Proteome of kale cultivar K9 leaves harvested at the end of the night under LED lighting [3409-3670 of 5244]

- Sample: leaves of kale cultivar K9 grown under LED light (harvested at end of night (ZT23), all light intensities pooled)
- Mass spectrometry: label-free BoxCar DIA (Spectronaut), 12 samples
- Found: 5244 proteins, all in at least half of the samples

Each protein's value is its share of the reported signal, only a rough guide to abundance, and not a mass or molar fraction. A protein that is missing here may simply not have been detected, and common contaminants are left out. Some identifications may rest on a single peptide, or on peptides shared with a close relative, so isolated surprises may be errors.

| gene or accession | protein name | share (ppm) | found in |
| --- | --- | --- | --- |
| A0A0D3A704 | Importin N-terminal domain-containing protein | 16 | 12/12 |
| A0A0D3C833 | AAA domain-containing protein | 16 | 12/12 |
| A0A0D3CXY9 | NPH3 domain-containing protein | 16 | 12/12 |
| A0A0D3CS07 | DUF2062 domain-containing protein | 16 | 12/12 |
| A0A0D2ZS61 | Pantothenate kinase 2 | 16 | 12/12 |
| A0A0D3B6S4 | Uncharacterized protein | 16 | 12/12 |
| A0A0D3BQH6 | Elp3 domain-containing protein | 16 | 12/12 |
| A0A0D3A1P5 | DNA-directed RNA polymerase subunit | 16 | 11/12 |
| A0A0D3DCF2 | Uncharacterized protein | 16 | 12/12 |
| A0A0D3DH28 | Pyr_redox domain-containing protein | 16 | 12/12 |
| A0A0D3A469 | Leucine-rich repeat-containing N-terminal plant-type domain-containing protein | 16 | 12/12 |
| A0A0D3BMD9 | Tubulin alpha chain | 16 | 12/12 |
| A0A0D3BXQ5 | Expansin | 16 | 12/12 |
| A0A0D3AD51 | Jacalin-type lectin domain-containing protein | 16 | 12/12 |
| A0A0D3B2Z5 | Bifunctional dethiobiotin synthetase/7,8-diamino-pelargonic acid aminotransferase, mitochondrial | 16 | 12/12 |
| A0A0D3DYC1 | C2 domain-containing protein | 16 | 12/12 |
| A0A0D3CVA8 | Pectate lyase superfamily protein domain-containing protein | 16 | 12/12 |
| A0A0D3A7T8 | Amino_oxidase domain-containing protein | 16 | 12/12 |
| A0A0D3EC36 | Glucose-6-phosphate 1-epimerase | 16 | 11/12 |
| A0A0D3DA97 | 65-kDa microtubule-associated protein 6 | 16 | 12/12 |
| A0A0D3E0A4 | TPR_REGION domain-containing protein | 16 | 12/12 |
| A0A0D3D6Y7 | Glutathione S-transferase | 16 | 12/12 |
| A0A0D3DNY6 | Single-stranded DNA binding protein Ssb-like OB fold domain-containing protein | 16 | 12/12 |
| A0A0D3ATT8 | Photosynthetic NDH subunit of subcomplex B 5, chloroplastic | 16 | 12/12 |
| A0A0D3DLG3 | Cytochrome b561 and DOMON domain-containing protein | 16 | 12/12 |
| A0A0D3BJD4 | Histidinol-phosphatase | 16 | 12/12 |
| A0A0D3AFJ3 | HMA domain-containing protein | 16 | 12/12 |
| A0A0D3BEN2 | Transket_pyr domain-containing protein | 16 | 12/12 |
| A0A0D3BH60 | ARID domain-containing protein | 16 | 12/12 |
| A0A0D3CWY6 | Eukaryotic translation initiation factor 2A | 16 | 12/12 |
| A0A0D3DGJ8 | NADH:ubiquinone reductase (non-electrogenic) | 16 | 12/12 |
| A0A0D3CBK2 | PfkB domain-containing protein | 16 | 11/12 |
| A0A0D3CLI8 | Heme-binding-like protein At3g10130, chloroplastic | 16 | 12/12 |
| A0A0D3B4Y2 | Coatomer subunit epsilon | 16 | 11/12 |
| A0A0D3C243 | MHD1 domain-containing protein | 16 | 11/12 |
| A0A0D3CNN5 | Gamma-glutamylcyclotransferase | 16 | 11/12 |
| A0A0D3A966 | CBS domain-containing protein | 16 | 12/12 |
| A0A0D3D4L7 | O-fucosyltransferase family protein | 16 | 12/12 |
| A0A0D3BMG9 | Electron transfer flavoprotein subunit alpha | 16 | 12/12 |
| A0A0D3DPS2 | MBD domain-containing protein | 16 | 12/12 |
| A0A0D3C7J5 | Pre-mRNA-processing factor 19 | 16 | 12/12 |
| A0A0D3C8U9 | Uncharacterized protein | 16 | 12/12 |
| A0A0D3BX89 | AA_kinase domain-containing protein | 16 | 12/12 |
| A0A0D3DRC8 | AB hydrolase-1 domain-containing protein | 16 | 12/12 |
| A0A0D3A2P7 | PB1 domain-containing protein | 16 | 11/12 |
| A0A0D3B444 | PHD finger-like domain-containing protein 5A | 16 | 10/12 |
| A0A0D3D1B9 | SKIP_SNW domain-containing protein | 16 | 12/12 |
| A0A0D3B4R2 | 3Beta_HSD domain-containing protein | 16 | 12/12 |
| A0A0D3DEJ0 | Cupin_2 domain-containing protein | 16 | 12/12 |
| A0A0D3BUJ4 | Protein kinase domain-containing protein | 16 | 10/12 |
| A0A0D3CZ29 | Protein kinase domain-containing protein | 16 | 12/12 |
| A0A0D3DD85 | BAHD acyltransferase DCR | 16 | 12/12 |
| A0A0D3B5I6 | Protein VACUOLELESS1 | 16 | 12/12 |
| A0A0D3DPI7 | Insecticidal crystal toxin domain-containing protein | 16 | 12/12 |
| A0A0D3DVD4 | AAA domain-containing protein | 16 | 12/12 |
| A0A0D3AL09 | UBC core domain-containing protein | 16 | 10/12 |
| A0A0D3CM63 | DEAD-box ATP-dependent RNA helicase 50 | 16 | 12/12 |
| A0A0D3CF87 | ACB domain-containing protein | 16 | 12/12 |
| A0A0D3AK95 | Glucan endo-1,3-beta-D-glucosidase | 16 | 10/12 |
| A0A0D3D7D5 | 14_3_3 domain-containing protein | 16 | 12/12 |
| A0A0D3CH47 | Proteasome subunit beta | 16 | 12/12 |
| A0A0D3DYP6 | Prolycopene isomerase | 16 | 12/12 |
| A0A0D3BYA7 | Pentacotripeptide-repeat region of PRORP domain-containing protein | 16 | 12/12 |
| A0A0D3BFB4 | Gal_mutarotas_2 domain-containing protein | 16 | 12/12 |
| A0A0D3AV62 | Quinolinate phosphoribosyltransferase [decarboxylating] | 16 | 12/12 |
| A0A0D3AYN9 | Peptidylprolyl isomerase | 16 | 12/12 |
| A0A0D3CA22 | ATP-diphosphatase | 16 | 12/12 |
| A0A0D3B9N6 | Amine oxidase domain-containing protein | 16 | 12/12 |
| A0A0D3CFZ1 | non-specific serine/threonine protein kinase | 16 | 12/12 |
| A0A0D3CU36 | GATA-type transcription activator N-terminal domain-containing protein | 16 | 12/12 |
| A0A0D3E2W7 | Sinigrinase | 16 | 12/12 |
| A0A0D3ACK7 | NADH dehydrogenase [ubiquinone] 1 beta subcomplex subunit 10-B | 16 | 12/12 |
| A0A0D3CT25 | Uncharacterized protein | 16 | 12/12 |
| A0A0D3E2H6 | Subtilisin-like protease | 16 | 12/12 |
| A0A0D3C8H8 | WH1 domain-containing protein | 16 | 12/12 |
| A0A0D3DHI1 | Dynamin-type G domain-containing protein | 16 | 11/12 |
| A0A0D3ACR5 | DHO_dh domain-containing protein | 16 | 12/12 |
| A0A0D3C9P9 | Beta-fructofuranosidase | 16 | 12/12 |
| A0A0D3EDB7 | Protein TIC 100 | 16 | 12/12 |
| A0A0D3B9Q6 | Cysteine synthase | 16 | 12/12 |
| A0A0D3CEY4 | Uncharacterized protein | 16 | 12/12 |
| A0A0D3AEL6 | Non-reducing end alpha-L-arabinofuranosidase | 16 | 12/12 |
| A0A0D3DAB3 | Knot1 domain-containing protein | 16 | 12/12 |
| A0A0D3B1J7 | VHS domain-containing protein | 16 | 12/12 |
| A0A0D3BF40 | Amidase domain-containing protein | 16 | 12/12 |
| A0A0D3E415 | 2-C-methyl-D-erythritol 2,4-cyclodiphosphate synthase | 16 | 12/12 |
| A0A0D3BGJ9 | Protein DCL, chloroplastic | 16 | 12/12 |
| A0A0D3EBK7 | L-arabinokinase | 16 | 12/12 |
| A0A0D3B9J3 | Uncharacterized protein | 16 | 12/12 |
| A0A0D3ACJ0 | RNA helicase | 16 | 12/12 |
| A0A0D3DB64 | Ste24 endopeptidase | 16 | 12/12 |
| A0A0D3CK13 | DJ-1/PfpI domain-containing protein | 16 | 12/12 |
| A0A0D3BA24 | 3-hydroxyacyl-CoA dehydrogenase | 16 | 12/12 |
| A0A0D3DMI0 | HABP4_PAI-RBP1 domain-containing protein | 16 | 12/12 |
| A0A0D3AZU3 | ABC1 domain-containing protein | 16 | 12/12 |
| A0A0D3EI18 | SRP54 domain-containing protein | 15 | 12/12 |
| A0A0D3DS85 | Clustered mitochondria protein homolog | 15 | 12/12 |
| A0A0D3DI75 | Growth-regulating factor | 15 | 10/12 |
| A0A0D3DKD1 | RRM domain-containing protein | 15 | 12/12 |
| A0A0D3BIY7 | Methyltransferase type 11 domain-containing protein | 15 | 11/12 |
| A0A0D3BQ83 | Aquaporin | 15 | 12/12 |
| A0A0D3EAH8 | DUF3143 domain-containing protein | 15 | 11/12 |
| A0A0D3E657 | GYF domain-containing protein | 15 | 12/12 |
| A0A0D3B5B9 | Translin family protein | 15 | 12/12 |
| A0A0D3D511 | Protein kinase domain-containing protein | 15 | 12/12 |
| A0A0D3EGL3 | Uncharacterized protein | 15 | 12/12 |
| A0A0D3C5G3 | Mini-chromosome maintenance complex-binding protein | 15 | 11/12 |
| A0A0D3BAU2 | ML domain-containing protein | 15 | 12/12 |
| A0A0D3D3S5 | 3-ketoacyl-CoA synthase | 15 | 12/12 |
| A0A0D3CXF8 | ABC transporter B family member 26, chloroplastic | 15 | 12/12 |
| A0A0D3A2V8 | Protein KAKU4 | 15 | 12/12 |
| A0A0D3C8I8 | Uncharacterized protein | 15 | 12/12 |
| A0A0D3B4Y6 | Protein kinase domain-containing protein | 15 | 12/12 |
| A0A0D3D2J7 | 60S ribosomal protein L31 | 15 | 12/12 |
| A0A0D3DW24 | Aminotran_1_2 domain-containing protein | 15 | 12/12 |
| A0A0D3BK51 | ANK_REP_REGION domain-containing protein | 15 | 11/12 |
| A0A0D3BKT9 | Protein kinase domain-containing protein | 15 | 12/12 |
| A0A0D3CLD8 | Nudix hydrolase domain-containing protein | 15 | 12/12 |
| A0A0D3BMV1 | DJ-1/PfpI domain-containing protein | 15 | 12/12 |
| A0A0D3A276 | Carbonic anhydrase | 15 | 10/12 |
| A0A0D3CM82 | Acyl-CoA dehydrogenase IBR3 | 15 | 12/12 |
| A0A0D3DUJ2 | Dynamin-related protein 1E | 15 | 12/12 |
| PSD2 | Phosphatidylserine decarboxylase proenzyme 2 | 15 | 12/12 |
| A0A0D3CKU3 | C3H1-type domain-containing protein | 15 | 12/12 |
| A0A0D3BVK8 | Mitochondrial transcription termination factor family protein | 15 | 11/12 |
| A0A0D3DWA3 | Uncharacterized protein | 15 | 12/12 |
| A0A0D3DLP8 | Glycosyltransferase | 15 | 12/12 |
| A0A0D3CYB9 | Protein kinase domain-containing protein | 15 | 12/12 |
| A0A0D3BD78 | AvrRpt-cleavage domain-containing protein | 15 | 12/12 |
| A0A0D2ZRC7 | WD_REPEATS_REGION domain-containing protein | 15 | 8/12 |
| A0A0D3BA36 | CP-type G domain-containing protein | 15 | 12/12 |
| A0A0D2ZTQ9 | Agenet domain-containing protein | 15 | 12/12 |
| A0A0D3C5A8 | Clathrin light chain | 15 | 10/12 |
| A0A0D3A765 | Uncharacterized protein | 15 | 9/12 |
| A0A0D3BUT7 | S-adenosyl-L-methionine-dependent methyltransferase | 15 | 11/12 |
| A0A0D3A7P1 | Fe2OG dioxygenase domain-containing protein | 15 | 12/12 |
| A0A0D3E3D5 | Non-specific serine/threonine protein kinase | 15 | 12/12 |
| A0A0D2ZT81 | Uncharacterized protein | 15 | 12/12 |
| A0A0D3B0V2 | Protein RETICULATA-RELATED 4, chloroplastic | 15 | 10/12 |
| A0A0D3DZQ0 | Uncharacterized protein | 15 | 12/12 |
| A0A0D3AUQ0 | Protein TPLATE | 15 | 12/12 |
| A0A0D3DJR1 | Uncharacterized protein | 15 | 11/12 |
| A0A0D3AIN3 | S-protein homolog | 15 | 9/12 |
| A0A0D3D125 | Dehydrin | 15 | 12/12 |
| A0A0D3ACQ8 | Uncharacterized protein | 15 | 12/12 |
| A0A0D3D3A1 | Vacuolar protein sorting-associated protein 35 | 15 | 12/12 |
| A0A0D3CT20 | PWWP domain-containing protein | 15 | 12/12 |
| A0A0D3BY61 | Protein kinase domain-containing protein | 15 | 12/12 |
| A0A0D3CTT1 | Uncharacterized protein | 15 | 12/12 |
| A0A0D3BAZ5 | RRM domain-containing protein | 15 | 12/12 |
| A0A0D3BFN2 | PHB domain-containing protein | 15 | 12/12 |
| A0A0D3BLX1 | 3-hydroxyisobutyryl-CoA hydrolase | 15 | 12/12 |
| A0A0D3EBU9 | Zinc protease PQQL-like | 15 | 12/12 |
| A0A0D3C3A5 | CGL160/ATPI domain-containing protein | 15 | 12/12 |
| A0A0D3C4M3 | Glycosyltransferase | 15 | 12/12 |
| A0A0D3AIZ2 | PCI domain-containing protein | 15 | 10/12 |
| A0A0D3DRH8 | Ribosomal_S17_N domain-containing protein | 15 | 11/12 |
| A0A0D3E235 | RCC1-like domain-containing protein | 15 | 12/12 |
| A0A0D3AD81 | Kinesin-like protein | 15 | 12/12 |
| A0A0D3DIM0 | G domain-containing protein | 15 | 11/12 |
| A0A0D3D382 | Uncharacterized protein | 15 | 11/12 |
| A0A0D3AG29 | 40S ribosomal protein S19 | 15 | 12/12 |
| A0A0D3EBQ6 | Glucosidase 2 subunit beta | 15 | 12/12 |
| A0A0D3CJL5 | Peptidylprolyl isomerase | 15 | 12/12 |
| A0A0D3AI60 | Protein kinase domain-containing protein | 15 | 12/12 |
| A0A0D3BIS2 | WD_REPEATS_REGION domain-containing protein | 15 | 7/12 |
| A0A0D3C007 | ESF1 domain-containing protein | 15 | 12/12 |
| A0A0D3E080 | Thioredox_DsbH domain-containing protein | 15 | 12/12 |
| A0A0D3DCJ4 | Lon protease homolog, mitochondrial | 15 | 12/12 |
| A0A0D3A6Q0 | Mitochondrial import inner membrane translocase subunit TIM22 | 15 | 12/12 |
| A0A0D3E1W7 | 1-deoxy-D-xylulose-5-phosphate reductoisomerase | 15 | 7/12 |
| A0A0D3E375 | Uncharacterized protein | 15 | 9/12 |
| A0A0D2ZQM9 | Uncharacterized protein | 15 | 11/12 |
| A0A0D3D4D2 | Subtilisin-like protease | 15 | 12/12 |
| A0A0D3B9Y8 | Procollagen-proline 4-dioxygenase | 15 | 12/12 |
| A0A0D3B095 | Carboxypeptidase | 15 | 11/12 |
| A0A0D3A1T8 | Protein kinase domain-containing protein | 15 | 12/12 |
| A0A0D3CLI1 | lycopene beta-cyclase | 15 | 12/12 |
| A0A0D3AFN4 | SAP domain-containing protein | 15 | 12/12 |
| A0A0D3CVC5 | SD-repeat containing protein B domain-containing protein | 14 | 12/12 |
| A0A0D3B3W0 | Uncharacterized protein | 14 | 12/12 |
| A0A0D3AI76 | Lipoyl synthase, chloroplastic | 14 | 9/12 |
| A0A0D3DJF5 | Photosystem I subunit O | 14 | 12/12 |
| A0A0D3BU32 | 11S globulin | 14 | 12/12 |
| A0A0D3B512 | Protein MOR1 | 14 | 12/12 |
| A0A0D3DDK1 | AATF leucine zipper-containing domain-containing protein | 14 | 7/12 |
| A0A0D3BQK6 | PsbP domain-containing protein | 14 | 12/12 |
| A0A0D3DVR4 | Nucleoid-associated protein | 14 | 12/12 |
| A0A0D3C4M8 | Xyloglucan endotransglucosylase/hydrolase | 14 | 12/12 |
| A0A0D3BGP7 | Carboxypeptidase | 14 | 12/12 |
| A0A0D3BZ65 | Glycerophosphocholine acyltransferase 1 | 14 | 10/12 |
| A0A0D3AU61 | GST C-terminal domain-containing protein | 14 | 12/12 |
| A0A0D3DU98 | Pectinesterase | 14 | 12/12 |
| A0A0D3DZ25 | Uncharacterized protein | 14 | 12/12 |
| A0A0D3BRY6 | AICAR transformylase | 14 | 12/12 |
| A0A0D3A5W6 | MLO-like protein | 14 | 10/12 |
| A0A0D3CJ51 | SURF1-like protein | 14 | 12/12 |
| A0A0D3DGX5 | HP domain-containing protein | 14 | 12/12 |
| A0A0D3AQN2 | NmrA domain-containing protein | 14 | 6/12 |
| A0A0D3EH21 | PX domain-containing protein | 14 | 12/12 |
| A0A0D3E2P3 | Era-type G domain-containing protein | 14 | 12/12 |
| A0A0D3C140 | C2 domain-containing protein | 14 | 12/12 |
| A0A0D3BAI0 | ATP-grasp domain-containing protein | 14 | 12/12 |
| A0A0D3DDE6 | AMP-dependent synthetase/ligase domain-containing protein | 14 | 12/12 |
| A0A0D3C685 | Sinigrinase | 14 | 12/12 |
| A0A0D3B2I7 | ADF-H domain-containing protein | 14 | 12/12 |
| A0A0D3CB59 | Thaumatin-like protein | 14 | 12/12 |
| A0A0D3BY79 | Protein kinase domain-containing protein | 14 | 11/12 |
| A0A0D3ADL8 | Cytochrome P450 | 14 | 7/12 |
| A0A0D3BS27 | Uncharacterized protein | 14 | 12/12 |
| A0A0D3AW88 | Vesicle tethering protein Uso1/P115-like head domain-containing protein | 14 | 12/12 |
| A0A0D3CYW7 | O-methyltransferase domain-containing protein | 14 | 12/12 |
| A0A0D3AG33 | Non-specific serine/threonine protein kinase | 14 | 12/12 |
| A0A0D3AC37 | Aspartate carbamoyltransferase | 14 | 12/12 |
| A0A0D3BBK5 | Coatomer subunit beta' | 14 | 12/12 |
| A0A0D3ADP7 | Protein kinase domain-containing protein | 14 | 12/12 |
| A0A0D3B9D6 | Eukaryotic translation initiation factor 3 subunit M | 14 | 12/12 |
| A0A0D3BAP9 | Plant intracellular Ras-group-related LRR protein 9 | 14 | 12/12 |
| A0A0D3BAI9 | Malectin-like domain-containing protein | 14 | 12/12 |
| A0A0D3E2V2 | Methylmalonate-semialdehyde dehydrogenase (CoA acylating) | 14 | 12/12 |
| A0A0D3A2Q5 | Ribosomal protein L39e | 14 | 12/12 |
| A0A0D3AMJ7 | AAA domain-containing protein | 14 | 12/12 |
| A0A0D3AQU1 | Endoglucanase | 14 | 12/12 |
| A0A0D3A826 | BED-type domain-containing protein | 14 | 12/12 |
| A0A0D3DIR2 | Uncharacterized protein | 14 | 12/12 |
| A0A0D3AD82 | PdxS/SNZ N-terminal domain-containing protein | 14 | 9/12 |
| A0A0D3ECB5 | WD_REPEATS_REGION domain-containing protein | 14 | 12/12 |
| A0A0D3B3Y4 | PHB domain-containing protein | 14 | 12/12 |
| A0A0D3A4Z6 | Pentacotripeptide-repeat region of PRORP domain-containing protein | 14 | 12/12 |
| A0A0D2ZU33 | FAD-binding PCMH-type domain-containing protein | 14 | 12/12 |
| A0A0D3E957 | S1-like domain-containing protein | 14 | 12/12 |
| A0A0D3E0K3 | V-type proton ATPase subunit | 14 | 11/12 |
| A0A0D3CYL2 | Nuclear matrix constituent protein 1-like protein | 14 | 12/12 |
| A0A0D3DQE4 | Gamma carbonic anhydrase 1, mitochondrial | 14 | 12/12 |
| A0A0D3DG64 | K Homology domain-containing protein | 14 | 12/12 |
| A0A0D3BYX6 | Cytochrome P450 CYP83A1 | 14 | 12/12 |
| A0A0D3DED2 | Enoyl-CoA hydratase | 14 | 11/12 |
| A0A0D3CJF8 | Phytochrome | 14 | 12/12 |
| A0A0D3CP80 | RanBP2-type domain-containing protein | 14 | 11/12 |
| A0A0D3BYZ6 | Lipase_3 domain-containing protein | 14 | 11/12 |
| A0A0D3E496 | Late embryogenesis abundant protein LEA-2 subgroup domain-containing protein | 14 | 12/12 |
| A0A0D3BGL8 | LOV domain-containing protein | 14 | 12/12 |
| A0A0D3DGI3 | N-acetyltransferase domain-containing protein | 14 | 12/12 |
| A0A0D3CHF4 | Peroxisome biogenesis protein 22 | 14 | 12/12 |
| A0A0D3D5F6 | Uricase | 14 | 12/12 |
| A0A0D3AN26 | Uncharacterized protein | 14 | 11/12 |
| A0A0D3E3Y2 | UDP-N-acetylmuramoyl-L-alanyl-D-glutamate--2,6-diaminopimelate ligase MurE homolog, chloroplastic | 14 | 12/12 |
| A0A0D3AJD8 | Protein TIC 40, chloroplastic | 14 | 12/12 |
| A0A0D3DY58 | Phospholipid-transporting ATPase | 14 | 11/12 |
| A0A0D3DN91 | Clu domain-containing protein | 14 | 12/12 |
| A0A0D3CH90 | Imidazoleglycerol-phosphate dehydratase | 14 | 12/12 |
| A0A0D3DH91 | DBR1 domain-containing protein | 14 | 8/12 |
| A0A0D3AX47 | TPR_REGION domain-containing protein | 14 | 11/12 |
| A0A0D3DGT0 | Methyltransferase domain-containing protein | 13 | 12/12 |
| A0A0D3AEB9 | LRRNT_2 domain-containing protein | 13 | 11/12 |
| A0A0D3BY65 | D-fructose-1,6-bisphosphate 1-phosphohydrolase | 13 | 12/12 |
| A0A0D3DAA6 | Major facilitator superfamily (MFS) profile domain-containing protein | 13 | 10/12 |
| A0A0D3AUR4 | t-SNARE coiled-coil homology domain-containing protein | 13 | 12/12 |
| A0A0D3CAV0 | 50S ribosomal protein L20 | 13 | 12/12 |
| A0A0D3BKT8 | Diaminohydroxyphosphoribosylaminopyrimidine deaminase | 13 | 10/12 |
| A0A0D3BF47 | CN hydrolase domain-containing protein | 13 | 12/12 |
| A0A0D3DHH9 | Golgi apparatus membrane protein TVP15 | 13 | 12/12 |